Photocrosslinked interactors of Twin-Strep-tagged DDX46 labeled with a myristate probe in human HEK293 cells

HEK293 cells expressing Twin-Strep-tagged DDX46 were fed X10, a myristic acid analog that carries a photoactivatable diazirine and a clickable alkyne. N-myristoyltransferases attach it to N-terminal glycines in place of myristate. UV light then covalently links the lipid to nearby proteins. Cells were lysed and boiled in SDS to break non-covalent contacts, and the bait with anything crosslinked to it was pulled down on Strep-Tactin beads. The comparison is against a Strep-tagged mCitrine control, which is not myristoylated. DDX46 is a DEAD-box RNA helicase that is part of the U2 snRNP of the spliceosome.

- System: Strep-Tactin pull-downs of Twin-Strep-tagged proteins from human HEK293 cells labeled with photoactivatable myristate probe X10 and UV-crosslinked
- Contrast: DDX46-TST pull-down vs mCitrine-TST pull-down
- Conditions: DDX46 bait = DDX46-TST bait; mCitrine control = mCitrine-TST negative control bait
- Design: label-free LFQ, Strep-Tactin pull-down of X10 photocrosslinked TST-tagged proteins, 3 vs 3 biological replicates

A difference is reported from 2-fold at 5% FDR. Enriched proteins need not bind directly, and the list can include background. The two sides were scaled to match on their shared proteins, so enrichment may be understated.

Of 323 proteins compared, 7 were enriched.

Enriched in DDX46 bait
Probable ATP-dependent RNA helicase DDX46 (DDX46): 1600x, q=0.0003; Serine/arginine repetitive matrix protein 2 (SRRM2): 88x, q=0.003; Large ribosomal subunit protein eL6 (RPL6): 11x, q=0.05; U1 small nuclear ribonucleoprotein 70 kDa (SNRNP70): 11x, q=0.02.

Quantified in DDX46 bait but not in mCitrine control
Zinc finger CCCH domain-containing protein 13 (ZC3H13): 3/3 replicates; Small nuclear ribonucleoprotein Sm D1 (SNRPD1): 3/3 replicates; rRNA 2'-O-methyltransferase fibrillarin (FBL): 3/3 replicates.

Apart from the bait, most enriched proteins take part in pre-mRNA processing: the splicing factors SRRM2, U1 snRNP 70K and Sm D1, and ZC3H13, which belongs to the m6A methyltransferase complex. The nucleolar methyltransferase fibrillarin and ribosomal protein eL6 also rise. The control is a single non-myristoylated bait, so enrichment shows co-purification with DDX46 but does not by itself prove that the lipid mediates the contact.